CELE_F52A8.1 – Uncharacterized protein in Caenorhabditis elegans [Q20637]

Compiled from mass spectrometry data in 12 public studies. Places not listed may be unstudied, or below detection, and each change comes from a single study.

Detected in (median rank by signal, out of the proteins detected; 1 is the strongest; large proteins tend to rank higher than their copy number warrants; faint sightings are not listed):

  whole body: rank 590 of 5100 (3 studies, 380 to 1600)
  whole organism: rank 1500 of 4500 (3 studies, 620 to 1700)
  L4 larva: rank 980 of 1700 (1 study)
  young adult: rank 1800 of 4900 (1 study)
  larva: rank 1600 of 3300 (1 study)
  whole animal: rank 2300 of 5500 (2 studies, 1500 to 3200)
  dauer larva: rank 1800 of 3100 (1 study)

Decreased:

  added Sip1 vs no added chaperone [insoluble fraction of lysate from non-synchronized hsp-17 deletion Caenorhabditis elegans heated at 37 °C]: 2.2-fold (n=4)